# TGGT1_313080 – Transmembrane protein in Toxoplasma gondii

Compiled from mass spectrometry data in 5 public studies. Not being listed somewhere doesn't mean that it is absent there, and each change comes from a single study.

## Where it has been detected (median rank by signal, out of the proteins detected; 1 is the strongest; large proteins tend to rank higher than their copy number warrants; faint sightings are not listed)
tachyzoites — no. 250 of 4400 (3 studies, 210 to 330)
cultured cells — no. 380 of 2600 (1 study)

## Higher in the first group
cultured human cells | Toxoplasma gondii infection vs uninfected | quantified only in infected (n=6)